# Caenorhabditis elegans ddp-1 Mitochondrial import inner membrane translocase subunit Tim8

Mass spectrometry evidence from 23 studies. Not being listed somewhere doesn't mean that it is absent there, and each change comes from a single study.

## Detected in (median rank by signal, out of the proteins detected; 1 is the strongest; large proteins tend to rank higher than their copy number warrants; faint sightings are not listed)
- adult worm — no. 470 of 2100 (1 study)
- whole body — no. 740 of 4900 (6 studies, 280 to 1100)
- whole organism — no. 920 of 4100 (4 studies, 410 to 1700)
- whole animal — no. 960 of 4300 (3 studies, 660 to 2400)
- larva — no. 930 of 3300 (1 study)
- gonad — no. 820 of 2500 (1 study)
- intestine — no. 850 of 2100 (1 study)
- dauer larva — no. 1100 of 3100 (1 study)
- L4 larva — no. 1800 of 3800 (2 studies, 630 to 3100)
- young adult — no. 2200 of 5200 (2 studies, 730 to 3700)

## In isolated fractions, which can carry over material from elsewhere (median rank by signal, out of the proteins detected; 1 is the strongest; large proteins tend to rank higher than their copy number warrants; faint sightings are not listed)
- whole animal, polysomes — no. 750 of 2900 (1 study)

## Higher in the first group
- soluble fraction of lysate from non-synchronized hsp-17 deletion Caenorhabditis elegans heated at 37 °C | added Hsp17 vs no added chaperone | 2.2× (n=4)
- whole adult C. elegans worms | daf-2(e1370) vs wild type, both at day 15 of adulthood | 1.8× (n=4)

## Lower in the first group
- whole adult C. elegans worms | day 15 vs day 1 of adulthood, wild type | 1.7× (n=4)

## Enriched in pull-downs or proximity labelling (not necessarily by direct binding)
- streptavidin pull-downs of biotinylated proteins from whole L4/young adult Caenorhabditis elegans MP3 strain | SUTU-7::TurboID pull-down vs SEC-61.B TurboID control | quantified only in SUTU-7 bait (n=3)